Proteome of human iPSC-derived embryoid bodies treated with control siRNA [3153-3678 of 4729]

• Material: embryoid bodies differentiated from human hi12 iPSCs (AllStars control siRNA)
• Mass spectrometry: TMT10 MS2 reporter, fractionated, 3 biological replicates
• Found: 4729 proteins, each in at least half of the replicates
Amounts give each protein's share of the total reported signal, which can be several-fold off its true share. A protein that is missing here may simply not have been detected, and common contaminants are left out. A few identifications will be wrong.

POLA2 [Q14181]: 36 ppm; ZDHHC13 [Q8IUH4]: 36 ppm; GNG2 [P59768]: 36 ppm; SAP30 [O75446]: 36 ppm; PSME4 [Q14997]: 36 ppm; ACAA1 [P09110]: 36 ppm; VKORC1 [Q9BQB6]: 36 ppm; LAMTOR1 [Q6IAA8]: 36 ppm; VPS39 [Q96JC1]: 36 ppm; COG4 [Q9H9E3]: 35 ppm; AEBP1 [Q8IUX7]: 35 ppm; XXYLT1 [Q8NBI6]: 35 ppm; CUTA [O60888]: 35 ppm; MED15 [Q96RN5]: 35 ppm; KIAA1755 [Q5JYT7]: 35 ppm; MAP2K6 [P52564]: 35 ppm; MAD1L1 [Q9Y6D9]: 35 ppm; UQCRQ [O14949]: 35 ppm; BABAM2 [Q9NXR7]: 35 ppm; MPG [P29372]: 35 ppm; AP1M2 [Q9Y6Q5]: 35 ppm; ARFGAP1 [Q8N6T3]: 35 ppm; CNOT9 [Q92600]: 35 ppm; THOC6 [Q86W42]: 35 ppm; MARK2 [Q7KZI7]: 35 ppm; SMAP1 [Q8IYB5]: 35 ppm; RBM7 [Q9Y580]: 35 ppm; C1orf198 [Q9H425]: 35 ppm.
MANBA [O00462]: 35 ppm; HTATIP2 [Q9BUP3]: 35 ppm; SAFB2 [Q14151]: 35 ppm; MRPL10 [Q7Z7H8]: 35 ppm; ERBB2 [P04626]: 35 ppm; FLYWCH2 [Q96CP2]: 35 ppm; ITGA11 [Q9UKX5]: 35 ppm; NT5C [Q8TCD5]: 35 ppm; NDUFA2 [O43678]: 35 ppm; MICALL1 [Q8N3F8]: 35 ppm; PRPSAP1 [Q14558]: 35 ppm; SKP2 [Q13309]: 35 ppm; PTPRF [P10586]: 35 ppm; ANAPC5 [Q9UJX4]: 35 ppm; PHF8 [Q9UPP1]: 35 ppm; EPS8 [Q12929]: 34 ppm; ADPRS [Q9NX46]: 34 ppm; ITM2C [Q9NQX7]: 34 ppm; NRM [Q8IXM6]: 34 ppm; TAF7 [Q15545]: 34 ppm; TRMT5 [Q32P41]: 34 ppm; EXOC8 [Q8IYI6]: 34 ppm; TSPAN6 [O43657]: 34 ppm; TOR1A [O14656]: 34 ppm; SETD7 [Q8WTS6]: 34 ppm; DDX51 [Q8N8A6]: 34 ppm; CNPY2 [Q9Y2B0]: 34 ppm; STAU2 [Q9NUL3]: 34 ppm.
ADGRL2 [O95490]: 34 ppm; SETDB1 [Q15047]: 34 ppm; KIFC1 [Q9BW19]: 34 ppm; RBBP9 [O75884]: 34 ppm; MKKS [Q9HB66]: 34 ppm; TMEM263 [Q8WUH6]: 34 ppm; MRPL21 [Q7Z2W9]: 34 ppm; IL6ST [P40189]: 34 ppm; HIKESHI [Q53FT3]: 34 ppm; LRWD1 [Q9UFC0]: 34 ppm; AURKA [O14965]: 34 ppm; PPP1CC [P36873]: 34 ppm; NKRF [O15226]: 34 ppm; EMC2 [Q15006]: 34 ppm; MED24 [O75448]: 34 ppm; PIH1D1 [Q9NWS0]: 34 ppm; GLRX [P35754]: 34 ppm; CIZ1 [Q9ULV3]: 34 ppm; TMF1 [P82094]: 34 ppm; QSOX2 [Q6ZRP7]: 33 ppm; PUDP [Q08623]: 33 ppm; CNOT4 [O95628]: 33 ppm; OCIAD2 [Q56VL3]: 33 ppm; DIABLO [Q9NR28]: 33 ppm; PRORP [O15091]: 33 ppm; AFG2A [Q8NB90]: 33 ppm; NSD2 [O96028]: 33 ppm; FECH [P22830]: 33 ppm.
PLEKHG3 [A1L390]: 33 ppm; KRI1 [Q8N9T8]: 33 ppm; MGAT1 [P26572]: 33 ppm; PPP3CB [P16298]: 33 ppm; ANXA8L1/ANXA8 [Q5VT79]: 33 ppm; MMGT1 [Q8N4V1]: 33 ppm; CRELD2 [Q6UXH1]: 33 ppm; NPTN [Q9Y639]: 33 ppm; PUS1 [Q9Y606]: 33 ppm; FNBP1 [Q96RU3]: 33 ppm; NCAPD3 [P42695]: 33 ppm; EXOC2 [Q96KP1]: 33 ppm; ZCCHC3 [Q9NUD5]: 33 ppm; MNAT1 [P51948]: 33 ppm; MAN1B1 [Q9UKM7]: 33 ppm; TRAPPC12 [Q8WVT3]: 33 ppm; DNPH1 [O43598]: 33 ppm; UBE2T [Q9NPD8]: 33 ppm; MAPKAPK3 [Q16644]: 33 ppm; NUP210 [Q8TEM1]: 33 ppm; RPP30 [P78346]: 33 ppm; PPP1R8 [Q12972]: 33 ppm; ZNF281 [Q9Y2X9]: 33 ppm; PHF23 [Q9BUL5]: 33 ppm; DCP1A [Q9NPI6]: 33 ppm; CANT1 [Q8WVQ1]: 33 ppm; CTSK [P43235]: 33 ppm; IGFBP3 [P17936]: 33 ppm.
EOMES [O95936]: 32 ppm; FIS1 [Q9Y3D6]: 32 ppm; PACS1 [Q6VY07]: 32 ppm; FAM162A [Q96A26]: 32 ppm; DPM1 [O60762]: 32 ppm; SREK1 [Q8WXA9]: 32 ppm; PML [P29590]: 32 ppm; DIAPH3 [Q9NSV4]: 32 ppm; INCENP [Q9NQS7]: 32 ppm; MRPS10 [P82664]: 32 ppm; CASP8 [Q14790]: 32 ppm; NUF2 [Q9BZD4]: 32 ppm; WDR4 [P57081]: 32 ppm; FASTKD5 [Q7L8L6]: 32 ppm; FBXO30 [Q8TB52]: 32 ppm; NOPCHAP1 [Q8N5I9]: 32 ppm; MED1 [Q15648]: 32 ppm; LAMTOR3 [Q9UHA4]: 32 ppm; TIMP2 [P16035]: 32 ppm; FN3KRP [Q9HA64]: 32 ppm; PCF11 [O94913]: 32 ppm; MASTL [Q96GX5]: 32 ppm; KIF3A [Q9Y496]: 32 ppm; TENM4 [Q6N022]: 32 ppm; LEMD3 [Q9Y2U8]: 32 ppm; ALG11 [Q2TAA5]: 32 ppm; SAMD4B [Q5PRF9]: 32 ppm; CARS2 [Q9HA77]: 32 ppm.
NAA20 [P61599]: 31 ppm; MKRN2 [Q9H000]: 31 ppm; NF1 [P21359]: 31 ppm; AAGAB [Q6PD74]: 31 ppm; KDM5B [Q9UGL1]: 31 ppm; NUSAP1 [Q9BXS6]: 31 ppm; PRAF2 [O60831]: 31 ppm; PHF14 [O94880]: 31 ppm; MEST [Q5EB52]: 31 ppm; TRAPPC4 [Q9Y296]: 31 ppm; TTC12 [Q9H892]: 31 ppm; CD81 [P60033]: 31 ppm; ARID4B [Q4LE39]: 31 ppm; HOMER1 [Q86YM7]: 31 ppm; POLR1B [Q9H9Y6]: 31 ppm; RAB11FIP1/RAB11FIP2 [Q6WKZ4]: 31 ppm; SLC12A4/SLC12A6 [Q9UP95]: 31 ppm; RPS6KA1 [Q15418]: 31 ppm; PPP2CB [P62714]: 31 ppm; MYEF2 [Q9P2K5]: 31 ppm; PALS1 [Q8N3R9]: 31 ppm; NEPRO [Q6NW34]: 31 ppm; ARHGEF10 [O15013]: 31 ppm; OPLAH [O14841]: 31 ppm; TUBGCP2 [Q9BSJ2]: 31 ppm; TBC1D4 [O60343]: 31 ppm; FNDC3A [Q9Y2H6]: 31 ppm; MRPS26 [Q9BYN8]: 31 ppm.
CHP1 [Q99653]: 31 ppm; ZMYM4 [Q5VZL5]: 31 ppm; COQ8B [Q96D53]: 31 ppm; TRMT1 [Q9NXH9]: 31 ppm; RBPJ [Q06330]: 31 ppm; NTMT1 [Q9BV86]: 31 ppm; SLC12A7 [Q9Y666]: 31 ppm; EPHX2 [P34913]: 31 ppm; GPT2 [Q8TD30]: 31 ppm; HDDC2 [Q7Z4H3]: 31 ppm; IMP4 [Q96G21]: 31 ppm; MRPL16 [Q9NX20]: 30 ppm; STX18 [Q9P2W9]: 30 ppm; MRPS34 [P82930]: 30 ppm; NOSIP [Q9Y314]: 30 ppm; ARHGAP10 [A1A4S6]: 30 ppm; FAR1 [Q8WVX9]: 30 ppm; ABCB7 [O75027]: 30 ppm; NELFE [P18615]: 30 ppm; ARIH2 [O95376]: 30 ppm; PFKFB2 [O60825]: 30 ppm; RAP2C [Q9Y3L5]: 30 ppm; ATP7B [P35670]: 30 ppm; PGM5 [Q15124]: 30 ppm; NTS [P30990]: 30 ppm; COPS7B [Q9H9Q2]: 30 ppm; B4GALT1 [P15291]: 30 ppm; NOP53 [Q9NZM5]: 30 ppm.
GPX7 [Q96SL4]: 30 ppm; RABL3 [Q5HYI8]: 30 ppm; MTOR [P42345]: 30 ppm; ATG5 [Q9H1Y0]: 30 ppm; HDAC3 [O15379]: 30 ppm; CRYZL1 [O95825]: 30 ppm; SMC6 [Q96SB8]: 30 ppm; COASY [Q13057]: 30 ppm; NIPSNAP1 [Q9BPW8]: 30 ppm; RABEP1 [Q15276]: 30 ppm; KHDRBS3 [O75525]: 30 ppm; LAMTOR2 [Q9Y2Q5]: 30 ppm; LIPA [P38571]: 30 ppm; PSMF1 [Q92530]: 30 ppm; GEMIN2 [O14893]: 30 ppm; BTAF1 [O14981]: 30 ppm; PARVB [Q9HBI1]: 30 ppm; ILVBL [A1L0T0]: 29 ppm; PCLAF [Q15004]: 29 ppm; NDUFB4 [O95168]: 29 ppm; MRPS15 [P82914]: 29 ppm; NSUN5 [Q96P11]: 29 ppm; XPC [Q01831]: 29 ppm; CCDC90B [E9PKQ5]: 29 ppm; PCYT1A [P49585]: 29 ppm; MRS2 [Q9HD23]: 29 ppm; KIF21A [Q7Z4S6]: 29 ppm; ATP2C1 [P98194]: 29 ppm.
OCRL [Q01968]: 29 ppm; TMCO1 [Q9UM00]: 29 ppm; YTHDC2 [Q9H6S0]: 29 ppm; POP4 [O95707]: 29 ppm; FAM133B/FAM133A [Q5BKY9]: 29 ppm; VIPAS39 [Q9H9C1]: 29 ppm; SPECC1L [Q69YQ0]: 29 ppm; SMAD3 [P84022]: 29 ppm; LZTS1 [Q9Y250]: 29 ppm; EPS8L2 [Q9H6S3]: 29 ppm; PPHLN1 [Q8NEY8]: 29 ppm; SFSWAP [Q12872]: 29 ppm; RPE/RPEL1 [Q96AT9]: 29 ppm; ANKLE2 [Q86XL3]: 29 ppm; GATA6 [Q92908]: 29 ppm; DBT [P11182]: 29 ppm; TIMMDC1 [Q9NPL8]: 29 ppm; BNIP1 [Q12981]: 28 ppm; ISCU [Q9H1K1]: 28 ppm; PPP2R5C [Q13362]: 28 ppm; MRPS16 [Q9Y3D3]: 28 ppm; ZNF532 [Q9HCE3]: 28 ppm; FGFR2/FGFR3 [P21802]: 28 ppm; MAP4K3 [Q8IVH8]: 28 ppm; RBM12B [Q8IXT5]: 28 ppm; GCLC [P48506]: 28 ppm; CDKN2AIP [Q9NXV6]: 28 ppm; THOC1 [Q96FV9]: 28 ppm.
NARS2 [Q96I59]: 28 ppm; ARHGAP5 [Q13017]: 28 ppm; THBS4 [P35443]: 28 ppm; ZNF24 [P17028]: 28 ppm; NUMBL [Q9Y6R0]: 28 ppm; RNF126 [Q9BV68]: 28 ppm; BST2 [Q10589]: 28 ppm; SORL1 [Q92673]: 28 ppm; LZTFL1 [Q9NQ48]: 28 ppm; RTN1 [Q16799]: 28 ppm; PNISR [Q8TF01]: 28 ppm; DDX55 [Q8NHQ9]: 28 ppm; PTS [Q03393]: 28 ppm; ATG4B [Q9Y4P1]: 28 ppm; HAS2 [Q92819]: 28 ppm; RBM15 [Q96T37]: 28 ppm; TOE1 [Q96GM8]: 28 ppm; SALL2 [E7EW59]: 28 ppm; GALNT1 [Q10472]: 27 ppm; USP13 [Q92995]: 27 ppm; PAWR [Q96IZ0]: 27 ppm; PDCL [Q13371]: 27 ppm; TTC38 [Q5R3I4]: 27 ppm; CDKAL1 [Q5VV42]: 27 ppm; SHPK [Q9UHJ6]: 27 ppm; TOLLIP [Q9H0E2]: 27 ppm; ARHGAP21 [Q5T5U3]: 27 ppm; BCKDHB [P21953]: 27 ppm.
MYL7 [Q01449]: 27 ppm; SH2D4A [Q9H788]: 27 ppm; ATP11C [Q8NB49]: 27 ppm; VAMP2 [P63027]: 27 ppm; MIS18A [Q9NYP9]: 27 ppm; IMPDH1 [P20839]: 27 ppm; TMT1A [Q9H8H3]: 27 ppm; ASL [P04424]: 27 ppm; PDPR [Q8NCN5]: 27 ppm; CENPE [Q02224]: 27 ppm; STX5 [Q13190]: 27 ppm; IGF1R [P08069]: 27 ppm; SUPV3L1 [Q8IYB8]: 27 ppm; MTHFS [P49914]: 27 ppm; TK1 [P04183]: 27 ppm; IBA57 [Q5T440]: 27 ppm; TIMM23/TIMM23B [O14925]: 27 ppm; NOC4L [Q9BVI4]: 27 ppm; AKAP8L [Q9ULX6]: 27 ppm; ABRACL [Q9P1F3]: 27 ppm; BIRC5 [O15392]: 27 ppm; PDE5A [O76074]: 27 ppm; MED23 [Q9ULK4]: 27 ppm; NDRG1 [Q92597]: 27 ppm; ACADS [P16219]: 27 ppm; USP19 [O94966]: 27 ppm; GRPEL2 [Q8TAA5]: 27 ppm; ADNP2 [Q6IQ32]: 27 ppm.
RPRD2 [Q5VT52]: 27 ppm; MRPL57 [Q9BQC6]: 27 ppm; SBNO1 [A3KN83]: 27 ppm; BICD2 [Q8TD16]: 27 ppm; IPO8 [O15397]: 26 ppm; C19orf53 [Q9UNZ5]: 26 ppm; POGLUT1 [Q8NBL1]: 26 ppm; LNPK [Q9C0E8]: 26 ppm; PARP2 [Q9UGN5]: 26 ppm; PPIL2 [Q13356]: 26 ppm; ERVH48-1 [M5A8F1]: 26 ppm; SMC5 [Q8IY18]: 26 ppm; RIOK2 [Q9BVS4]: 26 ppm; RPP14 [O95059]: 26 ppm; POLR2G [P62487]: 26 ppm; SELENON [Q9NZV5]: 26 ppm; AARSD1 [Q9BTE6]: 26 ppm; EOGT [Q5NDL2]: 26 ppm; RAB2B [Q8WUD1]: 26 ppm; MED4 [Q9NPJ6]: 26 ppm; ISG20L2 [Q9H9L3]: 26 ppm; TRAPPC13 [A5PLN9]: 26 ppm; PTPN2 [P17706]: 26 ppm; L2HGDH [Q9H9P8]: 26 ppm; NDUFS7 [O75251]: 26 ppm; ERLEC1 [Q96DZ1]: 26 ppm; CST3 [P01034]: 26 ppm; ATG16L1 [Q676U5]: 26 ppm.
TUSC3 [Q13454]: 26 ppm; RFX1 [P22670]: 26 ppm; ZFYVE1 [Q9HBF4]: 26 ppm; METTL13 [Q8N6R0]: 26 ppm; POFUT2 [Q9Y2G5]: 26 ppm; GGA2 [Q9UJY4]: 26 ppm; WRNIP1 [Q96S55]: 26 ppm; PPP4R3B [Q5MIZ7]: 26 ppm; UPF3B [Q9BZI7]: 25 ppm; TRMT1L [Q7Z2T5]: 25 ppm; UAP1L1 [Q3KQV9]: 25 ppm; SDF2L1 [Q9HCN8]: 25 ppm; MORF4L2 [Q15014]: 25 ppm; VPS41 [P49754]: 25 ppm; IAH1 [Q2TAA2]: 25 ppm; LCMT1 [Q9UIC8]: 25 ppm; MRPL54 [Q6P161]: 25 ppm; GNG12 [Q9UBI6]: 25 ppm; HAUS2 [Q9NVX0]: 25 ppm; TBC1D17 [Q9HA65]: 25 ppm; PREB [Q9HCU5]: 25 ppm; SUGP1 [Q8IWZ8]: 25 ppm; PURA [Q00577]: 25 ppm; UBE2R2 [Q712K3]: 25 ppm; DCAF1 [Q9Y4B6]: 25 ppm; KYAT1 [Q16773]: 25 ppm; THNSL1 [Q8IYQ7]: 25 ppm; CARMIL1 [Q5VZK9]: 25 ppm.
CGGBP1 [Q9UFW8]: 25 ppm; OS9 [B4E321]: 25 ppm; WDR44 [Q5JSH3]: 25 ppm; MRPL9 [Q9BYD2]: 25 ppm; SLC12A2 [P55011]: 25 ppm; SCAF4 [O95104]: 25 ppm; MAP3K2 [Q9Y2U5]: 25 ppm; RRAGA/RRAGB [Q7L523]: 25 ppm; BPHL [Q86WA6]: 25 ppm; C5orf22 [Q49AR2]: 25 ppm; SARAF [Q96BY9]: 25 ppm; BAZ2A [Q9UIF9]: 25 ppm; METTL16 [Q86W50]: 25 ppm; TRAPPC9 [Q96Q05]: 25 ppm; DAB2IP [Q5VWQ8]: 25 ppm; ACBD5 [Q5T8D3]: 24 ppm; ART5 [Q96L15]: 24 ppm; NUMB [P49757]: 24 ppm; MSMO1 [Q15800]: 24 ppm; PC [P11498]: 24 ppm; SPATS2 [Q86XZ4]: 24 ppm; MAP3K4 [Q9Y6R4]: 24 ppm; MTG1 [Q9BT17]: 24 ppm; SESTD1 [Q86VW0]: 24 ppm; CARHSP1 [Q9Y2V2]: 24 ppm; RBIS [Q8N0T1]: 24 ppm; ASAP3 [Q8TDY4]: 24 ppm; VNN1 [O95497]: 24 ppm.
CAMSAP2 [Q08AD1]: 24 ppm; PIP4K2B [P78356]: 24 ppm; NRP2 [O60462]: 24 ppm; NFU1 [Q9UMS0]: 24 ppm; ALKBH5 [Q6P6C2]: 24 ppm; PHAX [Q9H814]: 24 ppm; DDRGK1 [Q96HY6]: 24 ppm; ADCY9 [O60503]: 24 ppm; GPN1 [Q9HCN4]: 24 ppm; ZC3HAV1L [Q96H79]: 24 ppm; UBQLN2 [Q9UHD9]: 24 ppm; NCAPG2 [Q86XI2]: 24 ppm; HELZ [P42694]: 24 ppm; STX12 [Q86Y82]: 24 ppm; USP36 [Q9P275]: 24 ppm; DDX52 [Q9Y2R4]: 24 ppm; ANAPC1 [Q9H1A4]: 24 ppm; ATF2 [P15336]: 24 ppm; PGGT1B [P53609]: 24 ppm; VSNL1 [P62760]: 24 ppm; PPM1B [O75688]: 24 ppm; SRFBP1 [Q8NEF9]: 24 ppm; TRIP11 [Q15643]: 24 ppm; LMF2 [Q9BU23]: 24 ppm; TRAPPC5 [Q8IUR0]: 24 ppm; MAU2 [Q9Y6X3]: 24 ppm; YJU2 [Q9BW85]: 24 ppm; KIF1B [O60333]: 24 ppm.
SNAPC4 [Q5SXM2]: 24 ppm; ABCC1 [P33527]: 24 ppm; BCAT2 [O15382]: 24 ppm; TMEM209 [Q96SK2]: 24 ppm; RPL7L1 [Q6DKI1]: 24 ppm; EZH2 [Q15910]: 24 ppm; LDLR [P01130]: 24 ppm; NHP2 [Q9NX24]: 24 ppm; GREB1L [Q9C091]: 24 ppm; DYRK1A [Q13627]: 24 ppm; RAD18 [Q9NS91]: 23 ppm; RIPK1 [Q13546]: 23 ppm; RBMXL1 [Q96E39]: 23 ppm; HLTF [Q14527]: 23 ppm; SAMHD1 [Q9Y3Z3]: 23 ppm; EPPK1 [P58107]: 23 ppm; RIMKLB [Q9ULI2]: 23 ppm; DVL3 [Q92997]: 23 ppm; USP25 [Q9UHP3]: 23 ppm; SPG7 [Q9UQ90]: 23 ppm; SSR3 [Q9UNL2]: 23 ppm; TRAPPC3 [O43617]: 23 ppm; NDUFB8 [O95169]: 23 ppm; PPP2R3A [Q06190]: 23 ppm; FTSJ1 [Q9UET6]: 23 ppm; EIF4ENIF1 [Q9NRA8]: 23 ppm; TIMM21 [Q9BVV7]: 23 ppm; PRKD2 [Q9BZL6]: 23 ppm.
SLU7 [O95391]: 23 ppm; CAMSAP1 [Q5T5Y3]: 23 ppm; SOS1 [Q07889]: 23 ppm; MAP4K5 [Q9Y4K4]: 23 ppm; STK38 [Q15208]: 23 ppm; PTPN14 [Q15678]: 23 ppm; ATXN3 [G3V526]: 23 ppm; DNPEP [Q9ULA0]: 23 ppm; CHMP3 [Q9Y3E7]: 23 ppm; STXBP6 [Q8NFX7]: 23 ppm; BCKDK [O14874]: 23 ppm; PMF1 [Q6P1K2]: 23 ppm; SLC30A7 [Q8NEW0]: 23 ppm; PFKFB4/PFKFB1 [Q16877]: 23 ppm; PPIC [P45877]: 23 ppm; DHX8 [Q14562]: 23 ppm; MIA2 [Q96PC5]: 23 ppm; YRDC [Q86U90]: 23 ppm; LIN7A [O14910]: 22 ppm; EIF2D [P41214]: 22 ppm; MTPN [P58546]: 22 ppm; TFAP2A/TFAP2E/TFAP2C/… [P05549]: 22 ppm; AARS2 [Q5JTZ9]: 22 ppm; HSF1 [Q00613]: 22 ppm; INTS11 [Q5TA45]: 22 ppm; NSRP1 [Q9H0G5]: 22 ppm; NAA16 [Q6N069]: 22 ppm; HGH1 [Q9BTY7]: 22 ppm.
ZNG1A [Q9BRT8]: 22 ppm; UTP25 [Q68CQ4]: 22 ppm; SIRT5 [Q9NXA8]: 22 ppm; MARK3/MARK1 [P27448]: 22 ppm; SNAPIN [O95295]: 22 ppm; FBXO21 [O94952]: 22 ppm; ASAP2 [O43150]: 22 ppm; ATP6V0A1 [Q93050]: 22 ppm; RPLP1 [P05386]: 22 ppm; DUS2 [Q9NX74]: 22 ppm; PREPL [Q4J6C6]: 22 ppm; STK39 [Q9UEW8]: 22 ppm; MIXL1 [Q9H2W2]: 22 ppm; ABLIM1 [O14639]: 22 ppm; SPIN1 [Q9Y657]: 22 ppm; PRTFDC1 [Q9NRG1]: 22 ppm; PTTG1IP [P53801]: 22 ppm; FGFR1 [P11362]: 22 ppm; PI4KB [Q9UBF8]: 22 ppm; NUB1 [Q9Y5A7]: 22 ppm; CYB5R2 [Q6BCY4]: 22 ppm; RAB12 [Q6IQ22]: 22 ppm; DHTKD1 [Q96HY7]: 22 ppm; MELK [Q14680]: 22 ppm; POLR3D [P05423]: 22 ppm; BCAM [P50895]: 22 ppm; SPTY2D1 [Q68D10]: 21 ppm; CAMKK2 [Q96RR4]: 21 ppm.
LRRC41 [Q15345]: 21 ppm; ADISSP [Q9GZN8]: 21 ppm; COG6 [Q9Y2V7]: 21 ppm; MKLN1 [Q9UL63]: 21 ppm; RACGAP1 [Q9H0H5]: 21 ppm; SRR [Q9GZT4]: 21 ppm; RTN3 [O95197]: 21 ppm; COMMD8 [Q9NX08]: 21 ppm; TMED8 [Q6PL24]: 21 ppm; BCAR1 [P56945]: 21 ppm; FAHD1 [Q6P587]: 21 ppm; DNAJB12 [Q9NXW2]: 21 ppm; PLTP [P55058]: 21 ppm; BLVRB [P30043]: 21 ppm; MLF2 [Q15773]: 21 ppm; NAA40 [Q86UY6]: 21 ppm; TRAPPC2L [Q9UL33]: 21 ppm; PIAS1 [O75925]: 21 ppm; MAPKAPK5 [Q8IW41]: 21 ppm; CDK17 [Q00537]: 21 ppm; TADA3 [O75528]: 21 ppm; EPN2 [O95208]: 21 ppm.